Arabidopsis thaliana AHA5 ATPase 5, plasma membrane-type [Q9SJB3]

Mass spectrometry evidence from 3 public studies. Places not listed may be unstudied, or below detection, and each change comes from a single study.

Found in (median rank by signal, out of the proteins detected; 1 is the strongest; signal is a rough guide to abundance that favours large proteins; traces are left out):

seedling (Arabidopsis thaliana with Actinacidiphila cocklensis)	no. 730 of 2400 (1 study)
seedling (Arabidopsis thaliana with Actinacidiphila bryophytorum)	no. 730 of 2400 (1 study)

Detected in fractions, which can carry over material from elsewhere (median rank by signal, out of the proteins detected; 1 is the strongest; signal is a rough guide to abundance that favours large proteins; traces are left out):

root, plasma membrane	no. 750 of 4800 (1 study)

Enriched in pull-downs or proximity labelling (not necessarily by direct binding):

TurboID-ROP6 pull-down vs TurboID-YFP alone, both mock-treated [streptavidin pull-downs from 7-day-old Arabidopsis thaliana seedlings expressing TurboID-Venus-ROP6 vs streptavidin pull-downs from 7-day-old Arabidopsis thaliana seedlings expressing TurboID-YFP]: 8× (n=3)